Title: Rattus norvegicus Nck1 – Cytoplasmic protein

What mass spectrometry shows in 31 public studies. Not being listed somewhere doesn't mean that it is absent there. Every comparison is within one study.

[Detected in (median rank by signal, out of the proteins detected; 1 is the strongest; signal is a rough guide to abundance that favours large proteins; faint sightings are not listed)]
* kidney tubules [no. 800 of 5900 (1 study)]
* spermatocytes [no. 940 of 4300 (1 study)]
* spermatids [no. 940 of 4200 (1 study)]
* lung [no. 1700 of 7600 (2 studies, 1400 to 2100)]
* cerebellum molecular layer [no. 1600 of 5100 (1 study)]
* neurointermediate lobe of pituitary [no. 2000 of 7400 (2 studies, 1500 to 2400)]
* glomerulus [no. 1800 of 6200 (1 study)]
* NR8383 cells [no. 1900 of 6000 (1 study)]
* testis [no. 1900 of 5600 (1 study)]
* PC12 cells [no. 1700 of 3900 (1 study)]
* submandibular gland [no. 1900 of 4700 (1 study)]
* spinal cord [no. 2300 of 6700 (2 studies, 1400 to 3200)]
* cerebellar white matter [no. 2100 of 4900 (1 study)]
* heart primordium [no. 2600 of 7200 (1 study)]
* thymus [no. 1900 of 3800 (1 study)]
* primitive heart tube [no. 2700 of 7100 (1 study)]
* hippocampus [no. 3200 of 8500 (2 studies, 2400 to 3900)]
* Sertoli cells [no. 2300 of 4400 (1 study)]
* heart [no. 2800 of 6400 (3 studies, 2600 to 3600)]
* frontal cortex [no. 2700 of 5800 (2 studies)]
* bone marrow mesenchymal stromal cells [no. 3200 of 7300 (1 study)]
* INS-1E cells [no. 3800 of 10000 (1 study)]
* liver [no. 2900 of 5900 (2 studies, 2800 to 3100)]
* cardiomyocytes [no. 2700 of 4700 (2 studies, 2300 to 3100)]
* cultured neuronal cells [no. 3200 of 6300 (1 study)]
* trigeminal ganglion [no. 2900 of 4800 (1 study)]
* kidney [no. 3900 of 7300 (3 studies, 3100 to 4000)]
* right atrium [no. 3500 of 5700 (1 study)]
* left ventricle [no. 3400 of 5400 (1 study)]
* left atrium [no. 3500 of 5600 (1 study)]
* right ventricle [no. 3500 of 5300 (1 study)]

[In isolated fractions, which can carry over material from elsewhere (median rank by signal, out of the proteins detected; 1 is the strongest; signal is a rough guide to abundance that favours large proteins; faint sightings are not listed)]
* INS-1E cells, cytoplasm [no. 2000 of 6800 (1 study)]

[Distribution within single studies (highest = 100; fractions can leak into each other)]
* testis 100, lung 84, kidney 48, skeletal muscle 37
* fractions of INS-1E cells: cytoplasm 100, whole 44, nucleus 17, membranes 5

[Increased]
* 3 days of differentiation vs undifferentiated myoblasts, in membrane-enriched fraction of rat L6 myoblast cell line differentiated into myotubes: 1.5× (n=3)
* 7-day myotubes vs undifferentiated myoblasts, in membrane-enriched fraction of rat L6 myoblast cell line differentiated into myotubes: 1.7× (n=3)

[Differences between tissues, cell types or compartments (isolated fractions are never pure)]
* cytoplasm vs total lysate, in Rattus norvegicus INS-1E cells: 1.8× higher (n=3)
* membrane fraction vs total lysate, in Rattus norvegicus INS-1E cells: 9.4× lower (n=3)
* nucleus vs total lysate, in Rattus norvegicus INS-1E cells: 2.7× lower (n=3)
* lung vs kidney, in Rattus norvegicus: 1.6× higher (n=4)
* testis vs kidney, in Rattus norvegicus: 2.2× higher (n=4)